== Lactb2 – Endoribonuclease LACTB2, Rattus norvegicus ==

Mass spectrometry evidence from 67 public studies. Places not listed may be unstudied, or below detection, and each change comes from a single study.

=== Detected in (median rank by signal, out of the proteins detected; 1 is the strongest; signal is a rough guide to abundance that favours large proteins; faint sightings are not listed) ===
- kidney tubules [no. 580 of 5900 (1 study)]
- kidney [no. 600 of 4000 (6 studies, 320 to 950)]
- glomerulus [no. 930 of 6200 (1 study)]
- liver [no. 830 of 3300 (13 studies, middle half 700 to 970)]
- left ventricle [no. 1300 of 5400 (1 study)]
- right ventricle [no. 1500 of 5300 (1 study)]
- neurointermediate lobe of pituitary [no. 1800 of 7400 (2 studies, 1700 to 1900)]
- heart [no. 1400 of 4100 (10 studies, middle half 1000 to 1600)]
- heart ventricle [no. 980 of 2100 (1 study)]
- left atrium [no. 1600 of 5600 (1 study)]
- right atrium [no. 1700 of 5700 (1 study)]
- urine [no. 1000 of 1900 (1 study)]
- INS-1 832/13 cells [no. 1400 of 3200 (1 study)]
- NR8383 cells [no. 1500 of 3700 (2 studies, 700 to 2400)]
- heart primordium [no. 2200 of 7200 (1 study)]
- primary hepatocytes [no. 1200 of 2200 (1 study)]
- heart left ventricle [no. 1500 of 3300 (4 studies, 1300 to 1600)]
- lateral septum [no. 1600 of 3800 (1 study)]
- primitive heart tube [no. 2300 of 7100 (1 study)]
- cultured neuronal cells [no. 2200 of 6300 (1 study)]
- trigeminal ganglion [no. 2000 of 4800 (1 study)]
- INS-1 cells [no. 2100 of 5000 (1 study)]
- atrial cardiomyocytes [no. 2100 of 4400 (1 study)]
- brain [no. 2400 of 5500 (2 studies, 1900 to 2800)]
- hippocampus [no. 2500 of 6200 (4 studies, 2200 to 4300)]
- INS-1E cells [no. 3300 of 10000 (1 study)]
- RCS cells [no. 1900 of 3400 (1 study)]
- testis [no. 1900 of 2900 (3 studies, 1800 to 3400)]
- skeletal muscle [no. 1800 of 2600 (2 studies, 1200 to 2400)]
- oligodendrocyte precursor cells [no. 2100 of 3400 (1 study)]
- medial prefrontal cortex [no. 2400 of 4500 (1 study)]
- frontal cortex [no. 2800 of 5800 (2 studies, 2300 to 3300)]
- astrocytes [no. 2300 of 3700 (1 study)]
- cardiomyocytes [no. 2700 of 4700 (2 studies, 2300 to 3000)]
- nucleus accumbens [no. 3000 of 5900 (2 studies, 2600 to 3400)]
- PC12 cells [no. 2500 of 3900 (1 study)]
- spinal cord [no. 3000 of 5500 (4 studies, 1500 to 3500)]
- thymus [no. 2500 of 3800 (1 study)]
- bone marrow mesenchymal stromal cells [no. 3800 of 7300 (1 study)]
- lung [no. 3900 of 7600 (2 studies, 3400 to 4400)]
- medial amygdala [no. 3100 of 4500 (1 study)]

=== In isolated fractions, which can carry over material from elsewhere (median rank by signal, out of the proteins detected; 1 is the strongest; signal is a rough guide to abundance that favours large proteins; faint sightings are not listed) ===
- juxtamedullary renal cortex, depleted of abundant proteins [no. 220 of 1500 (1 study)]
- outer renal cortex, depleted of abundant proteins [no. 280 of 1500 (1 study)]
- liver, microsomes [no. 600 of 5400 (1 study)]
- INS-1E cells, cytoplasm [no. 1600 of 6800 (1 study)]

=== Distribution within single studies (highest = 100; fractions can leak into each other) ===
- kidney 100, liver 45, heart 14, skeletal muscle 12, down to spleen 4
- kidney 100, skeletal muscle 16, testis 11, lung 10
- fractions of INS-1E cells: cytoplasm 100, whole 29, membranes 10, nucleus 4

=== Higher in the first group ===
- angiotumoroid (tumor cells plus microvascular fragments) vs tumor cell spheroid — angiotumoroids of primary rat breast tumor cells co-cultured with adipose-derived microvascular fragments in low-attachment culture vs spheroids of primary rat breast tumor cells grown in low-attachment culture — 1.5x (n=4)
- 3 days of differentiation vs undifferentiated myoblasts — membrane-enriched fraction of rat L6 myoblast cell line differentiated into myotubes — 1.3x (n=3)
- 7-day myotubes vs undifferentiated myoblasts — membrane-enriched fraction of rat L6 myoblast cell line differentiated into myotubes — 1.7x (n=3)

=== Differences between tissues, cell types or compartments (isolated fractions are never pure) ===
- brain vs liver — Rattus norvegicus — 2.3x lower (n=3)
- cytoplasm vs total lysate — Rattus norvegicus INS-1E cells — 2.3x higher (n=3)
- membrane fraction vs total lysate — Rattus norvegicus INS-1E cells — 3.7x lower (n=3)
- nucleus vs total lysate — Rattus norvegicus INS-1E cells — 7.6x lower (n=3)
- kidney vs lung — Rattus norvegicus — 22x higher (n=8, technical repeats)
- tubules vs glomeruli, after ex vivo perifusion — Rattus norvegicus — 2.7x higher (n=3)
- liver vs brain — Rattus norvegicus — 9.3x higher (n=8, technical repeats)
- lung vs kidney — Rattus norvegicus — 11x lower (n=4)
- skeletal muscle vs liver, both fresh frozen — Rattus norvegicus — 3.1x lower (n=4)
- leg muscle vs kidney — Rattus norvegicus — 5.5x lower (n=4)
- testis vs liver, both fresh frozen — Rattus norvegicus — 4.1x lower (n=4)
- testis vs kidney — Rattus norvegicus — 8.9x lower (n=4)
- testis vs liver — Rattus norvegicus — 2.3x lower (n=3)